**Proteins in a nuclear extract of human Jurkat T-cell leukemia cells (rows 1–272 of 1906)**

Jurkat is a human T-cell acute lymphoblastic leukemia line. Its nuclei were isolated with a mild detergent buffer and the nuclear proteins extracted in high salt. The extract was then analysed by label-free mass spectrometry.

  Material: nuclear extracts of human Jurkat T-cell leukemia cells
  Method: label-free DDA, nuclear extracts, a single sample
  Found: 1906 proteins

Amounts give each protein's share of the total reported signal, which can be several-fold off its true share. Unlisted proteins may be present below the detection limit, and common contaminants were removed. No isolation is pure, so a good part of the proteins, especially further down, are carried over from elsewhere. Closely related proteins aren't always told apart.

ACTG1/ACTB (Actin, cytoplasmic 2): 4%, known location: cytoplasm and cytoskeleton; HNRNPA1/HNRNPA1L2 (Heterogeneous nuclear ribonucleoprotein A1): 3.6%, known location: nucleus and cytoplasm; HNRNPA2B1 (Heterogeneous nuclear ribonucleoproteins A2/B1): 3.6%, known location: nucleus and nucleoplasm; PARP1 (Poly [ADP-ribose] polymerase 1): 2.6%, known location: chromosome and nucleus; HNRNPU (Heterogeneous nuclear ribonucleoprotein U): 2.6%, known location: nucleus and chromosome; SFPQ (Splicing factor, proline- and glutamine-rich): 2%, known location: nucleus and cytoplasm; NPM1 (Nucleophosmin): 1.6%, known location: nucleus and nucleolus; HNRNPK (Heterogeneous nuclear ribonucleoprotein K): 1.5%, known location: cytoplasm and nucleus; NONO (Non-POU domain-containing octamer-binding protein): 1.4%, known location: nucleus and nucleolus; PTBP1 (Polypyrimidine tract-binding protein 1): 1.3%, known location: nucleus; ACTN4 (Alpha-actinin-4): 1.1%, known location: nucleus and cytoplasm; PRKDC (DNA-dependent protein kinase catalytic subunit): 1.1%, known location: nucleus and nucleolus; MATR3 (Matrin-3): 1%, known location: nucleus; HSPA1B/HSPA1A (Heat shock 70 kDa protein 1B): 1%, known location: cytoplasm and cytoskeleton; HNRNPL (Heterogeneous nuclear ribonucleoprotein L): 0.97%, known location: nucleus and nucleoplasm; H1-3 (Histone H1.3): 0.88%, known location: nucleus and chromosome; EEF1A1/EEF1A1P5 (Elongation factor 1-alpha 1): 0.83%, known location: cytoplasm and nucleus; NCL (Nucleolin): 0.81%, known location: nucleus and nucleolus; HNRNPD (Heterogeneous nuclear ribonucleoprotein D0): 0.77%, known location: nucleus and cytoplasm; ATP5F1B (ATP synthase F(1) complex subunit beta, mitochondrial): 0.71%, known location: mitochondrion; DDX17 (Probable ATP-dependent RNA helicase DDX17): 0.69%, known location: nucleus and nucleolus; DHX9 (ATP-dependent RNA helicase A): 0.65%, known location: nucleus and nucleoplasm; HSPA8 (Heat shock cognate 71 kDa protein): 0.64%, known location: cytoplasm and melanosome; HNRNPH1 (Heterogeneous nuclear ribonucleoprotein H): 0.64%, known location: nucleus and nucleoplasm; DDX39B (Spliceosome RNA helicase DDX39B): 0.6%, known location: nucleus and cytoplasm; DDX5 (Probable ATP-dependent RNA helicase DDX5): 0.59%, known location: nucleus and nucleolus.
HSPD1 (60 kDa heat shock protein, mitochondrial): 0.56%, known location: mitochondrion; ATP5F1A (ATP synthase F(1) complex subunit alpha, mitochondrial): 0.55%, known location: mitochondrion and cell membrane; HSP90AA1 (Heat shock protein HSP 90-alpha): 0.54%, known location: nucleus and cytoplasm; FUS (RNA-binding protein FUS): 0.52%, known location: nucleus; HNRNPA3 (Heterogeneous nuclear ribonucleoprotein A3): 0.52%, known location: nucleus; ILF3 (Interleukin enhancer-binding factor 3): 0.52%, known location: nucleus and nucleolus; SYNCRIP (Heterogeneous nuclear ribonucleoprotein Q): 0.51%, known location: cytoplasm and microsome; TUBB (Tubulin beta chain): 0.51%, known location: cytoplasm and cytoskeleton; ALYREF (THO complex subunit 4): 0.49%, known location: nucleus and cytoplasm; TUBA1B/TUBA1C/TUBA4A (Tubulin alpha-1B chain): 0.48%, known location: cytoplasm and cytoskeleton; DDX21 (Nucleolar RNA helicase 2): 0.48%, known location: nucleus and nucleolus; HNRNPR (Heterogeneous nuclear ribonucleoprotein R): 0.47%, known location: nucleus and microsome; ILF2 (Interleukin enhancer-binding factor 2): 0.41%, known location: nucleus and nucleolus; FLNA (Filamin-A): 0.41%, known location: cytoplasm and cell cortex; HNRNPAB (Heterogeneous nuclear ribonucleoprotein A/B): 0.41%, known location: nucleus and cytoplasm; PPIA (Peptidyl-prolyl cis-trans isomerase A): 0.39%, known location: cytoplasm and secreted; PRPF8 (Pre-mRNA-processing-splicing factor 8): 0.39%, known location: nucleus; RBMX/RBMXL1 (RNA-binding motif protein, X chromosome): 0.39%, known location: nucleus; HNRNPM (Heterogeneous nuclear ribonucleoprotein M): 0.38%, known location: nucleus and nucleolus; LRPPRC (Leucine-rich PPR motif-containing protein, mitochondrial): 0.38%, known location: mitochondrion and nucleus; TOP1 (DNA topoisomerase 1): 0.38%, known location: nucleus and nucleolus; GRAP2 (GRB2-related adapter protein 2): 0.37%, known location: nucleus and cytoplasm; SLC25A6 (ADP/ATP translocase 3): 0.35%, known location: mitochondrion and membrane; KHDRBS1 (KH domain-containing, RNA-binding, signal transduction-associated protein 1): 0.34%, known location: nucleus and cytoplasm; VDAC1 (Non-selective voltage-gated ion channel VDAC1): 0.34%, known location: mitochondrion and cell membrane; DDX3X/DDX3Y (ATP-dependent RNA helicase DDX3X): 0.33%, known location: cell membrane and nucleus.
SRSF3 (Serine/arginine-rich splicing factor 3): 0.32%, known location: nucleus and cytoplasm; XRCC6 (X-ray repair cross-complementing protein 6): 0.3%, known location: nucleus and chromosome; MDC1 (Mediator of DNA damage checkpoint protein 1): 0.29%, known location: nucleus and chromosome; SNRNP200 (U5 small nuclear ribonucleoprotein 200 kDa helicase): 0.29%, known location: nucleus; SPTAN1 (Spectrin alpha chain, non-erythrocytic 1): 0.28%, known location: cytoplasm and cytoskeleton; HNRNPC (Heterogeneous nuclear ribonucleoproteins C1/C2): 0.28%, known location: nucleus; PHB1 (Prohibitin 1): 0.28%, known location: mitochondrion and nucleus; SNRPA (U1 small nuclear ribonucleoprotein A): 0.26%, known location: nucleus; RPSA/RPSA2 (Small ribosomal subunit protein uS2): 0.26%, known location: cell membrane and cytoplasm; SND1 (Staphylococcal nuclease domain-containing protein 1): 0.26%, known location: cytoplasm and nucleus; ELAVL1 (ELAV-like protein 1): 0.26%, known location: cytoplasm and nucleus; ENO1 (Alpha-enolase): 0.26%, known location: cytoplasm and cell membrane; SLC25A5 (ADP/ATP translocase 2): 0.26%, known location: mitochondrion and membrane; RACK1 (Small ribosomal subunit protein RACK1): 0.25%, known location: cell membrane and cytoplasm; CLTC (Clathrin heavy chain 1): 0.25%, known location: cytoplasmic vesicle membrane and membrane; HNRNPH3 (Heterogeneous nuclear ribonucleoprotein H3): 0.25%, known location: nucleus; SPTBN1 (Spectrin beta chain, non-erythrocytic 1): 0.25%, known location: cytoplasm and cytoskeleton; U2AF2 (Splicing factor U2AF 65 kDa subunit): 0.25%, known location: nucleus; SNRPD1 (Small nuclear ribonucleoprotein Sm D1): 0.24%, known location: cytoplasm and cytosol; HNRNPA0 (Heterogeneous nuclear ribonucleoprotein A0): 0.24%, known location: nucleus; EFTUD2 (116 kDa U5 small nuclear ribonucleoprotein component): 0.24%, known location: nucleus; XRCC5 (X-ray repair cross-complementing protein 5): 0.23%, known location: nucleus and nucleolus; SRSF7 (Serine/arginine-rich splicing factor 7): 0.23%, known location: nucleus and cytoplasm; GAPDH (Glyceraldehyde-3-phosphate dehydrogenase): 0.23%, known location: cytoplasm and cytosol; SRSF6 (Serine/arginine-rich splicing factor 6): 0.23%, known location: nucleus; EIF4A3 (Eukaryotic initiation factor 4A-III): 0.23%, known location: nucleus and cytoplasm.
PHB2 (Prohibitin-2): 0.22%, known location: mitochondrion and cytoplasm; RAN (GTP-binding nuclear protein Ran): 0.22%, known location: nucleus and cytoplasm; PSIP1 (PC4 and SFRS1-interacting protein): 0.22%, known location: nucleus; ANXA6 (Annexin A6): 0.22%, known location: cytoplasm and melanosome; TCOF1 (Treacle protein): 0.22%, known location: nucleus and nucleolus; SNRNP70 (U1 small nuclear ribonucleoprotein 70 kDa): 0.22%, known location: nucleus and nucleoplasm; EIF4A1 (Eukaryotic initiation factor 4A-I): 0.21%, known location: cytoplasm and perinuclear region; SRSF1 (Serine/arginine-rich splicing factor 1): 0.21%, known location: cytoplasm and nucleus; DEK (Protein DEK): 0.2%, known location: nucleus; SRRT (Serrate RNA effector molecule homolog): 0.2%, known location: nucleus and nucleoplasm; RPS3 (Small ribosomal subunit protein uS3): 0.2%, known location: cytoplasm and nucleus; SF3B1 (Splicing factor 3B subunit 1): 0.2%, known location: nucleus; VCP (Transitional endoplasmic reticulum ATPase): 0.2%, known location: cytoplasm and cytosol; VDAC2 (Non-selective voltage-gated ion channel VDAC2): 0.19%, known location: mitochondrion and membrane; ANXA2/ANXA2P2 (Annexin A2): 0.19%, known location: secreted and extracellular space; KHSRP (Far upstream element-binding protein 2): 0.19%, known location: nucleus and cytoplasm; RPS4X/RPS4Y2/RPS4Y1 (Small ribosomal subunit protein eS4, X isoform): 0.19%, known location: cytoplasm and nucleus; SF3A1 (Splicing factor 3A subunit 1): 0.19%, known location: nucleus; HSP90AB1 (Heat shock protein HSP 90-beta): 0.19%, known location: cytoplasm and melanosome; SERBP1 (SERPINE1 mRNA-binding protein 1): 0.19%, known location: cytoplasm and nucleus; HSPA9 (Stress-70 protein, mitochondrial): 0.18%, known location: mitochondrion and nucleus; SSRP1 (FACT complex subunit SSRP1): 0.18%, known location: nucleus and nucleolus; YWHAE (14-3-3 protein epsilon): 0.18%, known location: nucleus and cytoplasm; MKI67 (Proliferation marker protein Ki-67): 0.18%, known location: chromosome and nucleus; PABPC1 (Polyadenylate-binding protein 1): 0.18%, known location: cytoplasm and stress granule; RPL22 (Large ribosomal subunit protein eL22): 0.18%, known location: cytoplasm.
GTF2I (General transcription factor II-I): 0.18%, known location: cytoplasm and nucleus; SRSF8 (Serine/arginine-rich splicing factor 8): 0.18%, known location: nucleus; PRPF19 (Pre-mRNA-processing factor 19): 0.18%, known location: nucleus and nucleoplasm; SUPT16H (FACT complex subunit SPT16): 0.17%, known location: nucleus and chromosome; EEF2 (Elongation factor 2): 0.17%, known location: cytoplasm and nucleus; EIF3A (Eukaryotic translation initiation factor 3 subunit A): 0.17%, known location: cytoplasm; VRK1 (Serine/threonine-protein kinase VRK1): 0.17%, known location: nucleus and cytoplasm; RBM3 (RNA-binding protein 3): 0.17%, known location: nucleus and cytoplasm; HNRNPF (Heterogeneous nuclear ribonucleoprotein F): 0.17%, known location: nucleus and nucleoplasm; TPR (Nucleoprotein TPR): 0.16%, known location: nucleus and nuclear pore complex; FBL (rRNA 2'-O-methyltransferase fibrillarin): 0.16%, known location: nucleus and nucleolus; G3BP1 (Ras GTPase-activating protein-binding protein 1): 0.16%, known location: cytoplasm and cytosol; SRRM2 (Serine/arginine repetitive matrix protein 2): 0.16%, known location: nucleus; TAF15 (TATA-binding protein-associated factor 2N): 0.16%, known location: nucleus and cytoplasm; TRA2B (Transformer-2 protein homolog beta): 0.16%, known location: nucleus; SF3B2 (Splicing factor 3B subunit 2): 0.16%, known location: nucleus; SF3B3 (Splicing factor 3B subunit 3): 0.16%, known location: nucleus; PA2G4 (Proliferation-associated protein 2G4): 0.16%, known location: cytoplasm and nucleus; PRPF6 (Pre-mRNA-processing factor 6): 0.15%, known location: nucleus and nucleoplasm; PPIB (Peptidyl-prolyl cis-trans isomerase B): 0.15%, known location: virion and endoplasmic reticulum; EEF1G (Elongation factor 1-gamma): 0.15%; HNRNPDL (Heterogeneous nuclear ribonucleoprotein D-like): 0.15%, known location: nucleus and cytoplasm; TMPO (Lamina-associated polypeptide 2, isoform alpha): 0.15%, known location: nucleus and chromosome; CFL1 (Cofilin-1): 0.15%, known location: nucleus and cytoplasm; RPS18 (Small ribosomal subunit protein uS13): 0.14%, known location: cytoplasm; CORO1C (Coronin-1C): 0.14%, known location: cell membrane and cell projection.
RBM39 (RNA-binding protein 39): 0.14%, known location: nucleus; PUF60 (Poly(U)-binding-splicing factor PUF60): 0.14%, known location: nucleus; SAFB2 (Scaffold attachment factor B2): 0.14%, known location: cytoplasm and nucleus; TOP2A (DNA topoisomerase 2-alpha): 0.14%, known location: cytoplasm and nucleus; SUB1 (Activated RNA polymerase II transcriptional coactivator p15): 0.14%, known location: nucleus; RCC1 (Regulator of chromosome condensation): 0.14%, known location: nucleus and chromosome; VIM (Vimentin): 0.14%, known location: cytoplasm and cytoskeleton; ACIN1 (Apoptotic chromatin condensation inducer in the nucleus): 0.14%, known location: nucleus and nucleoplasm; API5 (Apoptosis inhibitor 5): 0.14%, known location: nucleus and cytoplasm; RAD50 (DNA repair protein RAD50): 0.14%, known location: nucleus and chromosome; RCC2 (Protein RCC2): 0.13%, known location: nucleus and nucleolus; DDX1 (ATP-dependent RNA helicase DDX1): 0.13%, known location: nucleus and cytoplasm; RBM14 (RNA-binding protein 14): 0.13%, known location: nucleus and nucleolus; SUMO2 (Small ubiquitin-related modifier 2): 0.13%, known location: nucleus and pml body; DHX15 (ATP-dependent RNA helicase DHX15): 0.13%, known location: nucleus and nucleolus; FLNB (Filamin-B): 0.13%, known location: cytoplasm and cell cortex; MTREX (Exosome RNA helicase MTR4): 0.13%, known location: nucleus and nucleoplasm; TRIM28 (Transcription intermediary factor 1-beta): 0.12%, known location: nucleus; UBA52/RPS27A/UBB/… (Ubiquitin-ribosomal protein eL40 fusion protein): 0.12%, known location: cytoplasm and nucleus; CDC5L (Cell division cycle 5-like protein): 0.12%, known location: nucleus and cytoplasm; MYBBP1A (Myb-binding protein 1A): 0.12%, known location: cytoplasm and nucleus; SARNP (SAP domain-containing ribonucleoprotein): 0.12%, known location: nucleus; SNRPD3 (Small nuclear ribonucleoprotein Sm D3): 0.12%, known location: cytoplasm and cytosol; RPL9 (Large ribosomal subunit protein uL6): 0.12%, known location: cytoplasm; SMC1A (Structural maintenance of chromosomes protein 1A): 0.12%, known location: nucleus and chromosome; DDX46 (Probable ATP-dependent RNA helicase DDX46): 0.12%, known location: nucleus and cajal body.
SAFB (Scaffold attachment factor B1): 0.12%, known location: nucleus; SF1 (Splicing factor 1): 0.12%, known location: nucleus; SMARCA5 (SWI/SNF-related matrix-associated actin-dependent regulator of chromatin subfamily A member 5): 0.12%, known location: nucleus and chromosome; SNRPD2 (Small nuclear ribonucleoprotein Sm D2): 0.12%, known location: cytoplasm and cytosol; ALDH18A1 (Delta-1-pyrroline-5-carboxylate synthase): 0.11%, known location: mitochondrion; ADAR (Double-stranded RNA-specific adenosine deaminase): 0.11%, known location: cytoplasm and nucleus; PSPC1 (Paraspeckle component 1): 0.11%, known location: nucleus and nucleolus; HSPA5 (Endoplasmic reticulum chaperone BiP): 0.11%, known location: endoplasmic reticulum and melanosome; SHMT2 (Serine hydroxymethyltransferase, mitochondrial): 0.11%, known location: mitochondrion and cytoplasm; PRPF40A (Pre-mRNA-processing factor 40 homolog A): 0.11%, known location: nucleus; RPS7 (Small ribosomal subunit protein eS7): 0.11%, known location: cytoplasm and cytoskeleton; H4C1 (Histone H4): 0.11%, known location: nucleus and chromosome; LIG3 (DNA ligase 3): 0.11%, known location: mitochondrion and nucleus; H2BC14/H2BC15/H2BC9/… (Histone H2B type 1-M): 0.11%, known location: nucleus and chromosome; KPNA2 (Importin subunit alpha-1): 0.1%, known location: cytoplasm and nucleus; TCERG1 (Transcription elongation regulator 1): 0.1%, known location: nucleus; HCFC1 (Host cell factor 1): 0.1%, known location: cytoplasm and nucleus; BCLAF1 (Bcl-2-associated transcription factor 1): 0.1%, known location: cytoplasm and nucleus; SMC3 (Structural maintenance of chromosomes protein 3): 0.1%, known location: nucleus and chromosome; MCM7 (DNA replication licensing factor MCM7): 0.1%, known location: nucleus and chromosome; IQGAP1 (Ras GTPase-activating-like protein IQGAP1): 0.1%, known location: cell membrane and nucleus; CKB (Creatine kinase B-type): 0.1%, known location: cytoplasm and cytosol; XRN2 (5'-3' exoribonuclease 2): 0.1%, known location: nucleus and nucleolus; RTCB (RNA-splicing ligase RtcB homolog): 0.1%, known location: nucleus and cytoplasm; FUBP1 (Far upstream element-binding protein 1): 0.1%, known location: nucleus; RBBP4 (Histone-binding protein RBBP4): 0.1%, known location: nucleus and chromosome.
SLC25A3 (Solute carrier family 25 member 3): 0.1%, known location: mitochondrion; RPL11 (Large ribosomal subunit protein uL5): 0.1%, known location: nucleus and nucleolus; SRSF9 (Serine/arginine-rich splicing factor 9): 0.1%, known location: nucleus; UHRF1 (E3 ubiquitin-protein ligase UHRF1): 0.099%, known location: nucleus; DDX42 (ATP-dependent RNA helicase DDX42): 0.098%, known location: cytoplasm and nucleus; DAZAP1 (DAZ-associated protein 1): 0.098%, known location: cytoplasm and nucleus; SF3A3 (Splicing factor 3A subunit 3): 0.098%, known location: nucleus; RPS2 (Small ribosomal subunit protein uS5): 0.097%, known location: cytoplasm and nucleus; CIRBP (Cold-inducible RNA-binding protein): 0.097%, known location: nucleus and nucleoplasm; ATAD3A (ATPase family AAA domain-containing protein 3A): 0.097%, known location: mitochondrion; RUVBL2 (RuvB-like 2): 0.097%, known location: nucleus and nucleoplasm; U2AF1 (Splicing factor U2AF 35 kDa subunit): 0.096%, known location: nucleus; SNRPE (Small nuclear ribonucleoprotein E): 0.095%, known location: cytoplasm and cytosol; CSNK2A1/CSNK2A3 (Casein kinase II subunit alpha): 0.093%, known location: nucleus; RPS20 (Small ribosomal subunit protein uS10): 0.093%, known location: cytoplasm; PKM (Pyruvate kinase PKM): 0.093%, known location: cytoplasm and nucleus; EIF3L (Eukaryotic translation initiation factor 3 subunit L): 0.09%, known location: cytoplasm; RPS3A (Small ribosomal subunit protein eS1): 0.09%, known location: cytoplasm and nucleus; DDX47 (Probable ATP-dependent RNA helicase DDX47): 0.09%, known location: nucleus and nucleolus; TARDBP (TAR DNA-binding protein 43): 0.09%, known location: nucleus and cytoplasm; MCM2 (DNA replication licensing factor MCM2): 0.088%, known location: nucleus and chromosome; DDX23 (Probable ATP-dependent RNA helicase DDX23): 0.087%, known location: nucleus and chromosome; BRD2 (Bromodomain-containing protein 2): 0.087%, known location: nucleus and chromosome; USP39 (Ubiquitin carboxyl-terminal hydrolase 39): 0.086%, known location: nucleus; YWHAZ (14-3-3 protein zeta/delta): 0.086%, known location: cytoplasm and melanosome; BUB3 (Mitotic checkpoint protein BUB3): 0.086%, known location: nucleus and chromosome.
FUBP3 (Far upstream element-binding protein 3): 0.085%, known location: nucleus; TIAL1 (Nucleolysin TIAR): 0.085%, known location: nucleus and cytoplasm; IGF2BP1 (Insulin-like growth factor 2 mRNA-binding protein 1): 0.085%, known location: nucleus and cytoplasm; RUVBL1 (RuvB-like 1): 0.085%, known location: nucleus and nucleoplasm; U2SURP (U2 snRNP-associated SURP motif-containing protein): 0.084%, known location: nucleus; SNRNP40 (U5 small nuclear ribonucleoprotein 40 kDa protein): 0.084%, known location: nucleus; PPP1CA (Serine/threonine-protein phosphatase PP1-alpha catalytic subunit): 0.084%, known location: cytoplasm and nucleus; TUBB4B (Tubulin beta-4B chain): 0.084%, known location: cytoplasm and cytoskeleton; PDIA3 (Protein disulfide-isomerase A3): 0.083%, known location: endoplasmic reticulum and melanosome; TOP2B (DNA topoisomerase 2-beta): 0.083%, known location: nucleus and nucleolus; EWSR1 (RNA-binding protein EWS): 0.083%, known location: nucleus and cytoplasm; SNRPB2 (U2 small nuclear ribonucleoprotein B''): 0.083%, known location: nucleus; H1-2 (Histone H1.2): 0.083%, known location: nucleus and chromosome; RPS16 (Small ribosomal subunit protein uS9): 0.082%, known location: cytoplasm and nucleus; PCBP2 (Poly(rC)-binding protein 2): 0.082%, known location: nucleus and cytoplasm; THOC2 (THO complex subunit 2): 0.082%, known location: nucleus and cytoplasm; CHD4 (Chromodomain-helicase-DNA-binding protein 4): 0.082%, known location: nucleus and cytoplasm; NUMA1 (Nuclear mitotic apparatus protein 1): 0.081%, known location: nucleus and nucleoplasm; ZFR (Zinc finger RNA-binding protein): 0.08%, known location: nucleus and cytoplasm; H1-5 (Histone H1.5): 0.08%, known location: nucleus and chromosome; CKAP4 (Cytoskeleton-associated protein 4): 0.08%, known location: endoplasmic reticulum and cell membrane; RPN1 (Dolichyl-diphosphooligosaccharide--protein glycosyltransferase subunit 1): 0.079%, known location: endoplasmic reticulum and melanosome; SMCHD1 (Structural maintenance of chromosomes flexible hinge domain-containing protein 1): 0.079%, known location: chromosome; HSP90B1 (Endoplasmin): 0.079%, known location: endoplasmic reticulum and sarcoplasmic reticulum lumen; RBM25 (RNA-binding protein 25): 0.079%, known location: nucleus and cytoplasm; CHD3 (Chromodomain-helicase-DNA-binding protein 3): 0.077%, known location: nucleus and pml body.
EIF3I (Eukaryotic translation initiation factor 3 subunit I): 0.077%, known location: cytoplasm; KPNB1 (Importin subunit beta-1): 0.077%, known location: cytoplasm and nucleus; RPS19 (Small ribosomal subunit protein eS19): 0.077%, known location: cytoplasm and nucleus; RBBP7 (Histone-binding protein RBBP7): 0.077%, known location: nucleus; RPS15A (Small ribosomal subunit protein uS8): 0.076%, known location: cytoplasm and nucleus; EIF3B (Eukaryotic translation initiation factor 3 subunit B): 0.076%, known location: cytoplasm and stress granule; EIF3C/EIF3CL (Eukaryotic translation initiation factor 3 subunit C): 0.076%, known location: cytoplasm; RPS13 (Small ribosomal subunit protein uS15): 0.076%, known location: cytoplasm and nucleus; EIF3E (Eukaryotic translation initiation factor 3 subunit E): 0.075%, known location: cytoplasm and nucleus; EIF3F (Eukaryotic translation initiation factor 3 subunit F): 0.074%, known location: cytoplasm; RPS10 (Small ribosomal subunit protein eS10): 0.074%, known location: cytoplasm and nucleus; PRPF3 (U4/U6 small nuclear ribonucleoprotein Prp3): 0.074%, known location: nucleus; SNRPA1 (U2 small nuclear ribonucleoprotein A'): 0.073%, known location: nucleus; H2AC20/H2AC18 (Histone H2A type 2-C): 0.073%, known location: nucleus and chromosome; SFXN1 (Sideroflexin-1): 0.073%, known location: mitochondrion; THRAP3 (Thyroid hormone receptor-associated protein 3): 0.073%, known location: nucleus and nucleoplasm; PRPF4 (U4/U6 small nuclear ribonucleoprotein Prp4): 0.073%, known location: nucleus; UQCRC2 (Cytochrome b-c1 complex subunit 2, mitochondrial): 0.072%, known location: mitochondrion; HK1 (Hexokinase-1): 0.072%, known location: mitochondrion and cytoplasm; EIF2S3/EIF2S3B (Eukaryotic translation initiation factor 2 subunit 3): 0.071%, known location: cytoplasm and cytosol; SRP14 (Signal recognition particle 14 kDa protein): 0.071%, known location: cytoplasm; PDS5A (Sister chromatid cohesion protein PDS5 homolog A): 0.07%, known location: nucleus; MCM3 (DNA replication licensing factor MCM3): 0.07%, known location: nucleus and chromosome; MCM4 (DNA replication licensing factor MCM4): 0.07%, known location: nucleus and chromosome; RPS14 (Small ribosomal subunit protein uS11): 0.07%, known location: cytoplasm and nucleus; PRDX1 (Peroxiredoxin-1): 0.069%, known location: cytoplasm and melanosome.
ABCF1 (ATP-binding cassette sub-family F member 1): 0.069%, known location: cytoplasm and nucleus; ATP1A1 (Sodium/potassium-transporting ATPase subunit alpha-1): 0.069%, known location: cell membrane and basolateral cell membrane; CANX (Calnexin): 0.068%, known location: endoplasmic reticulum and mitochondrion; RPL5 (Large ribosomal subunit protein uL18): 0.068%, known location: cytoplasm and nucleus; LDHB (L-lactate dehydrogenase B chain): 0.068%, known location: cytoplasm and mitochondrion; EIF4G1 (Eukaryotic translation initiation factor 4 gamma 1): 0.068%, known location: cytoplasm and nucleus; SMU1 (WD40 repeat-containing protein SMU1): 0.067%, known location: cytoplasm and nucleus; ATP5F1C (ATP synthase F(1) complex subunit gamma, mitochondrial): 0.067%, known location: mitochondrion; CPSF2 (Cleavage and polyadenylation specificity factor subunit 2): 0.067%, known location: nucleus; RPS17 (Small ribosomal subunit protein eS17): 0.067%, known location: cytoplasm and nucleus; WDR1 (WD repeat-containing protein 1): 0.067%, known location: cytoplasm and cytoskeleton; BRD4 (Bromodomain-containing protein 4): 0.067%, known location: nucleus and chromosome.

hnRNPs, PARP1, SFPQ/NONO and other RNA-processing proteins are the most prominent. The T-cell signalling adaptor GRAP2 (GADS) is among the more abundant proteins, consistent with T-lineage cells. Mitochondrial proteins such as ATP synthase subunits and LRPPRC show that the fraction is not a pure nucleus. Values are each protein's share of the total signal in a single sample, not absolute amounts.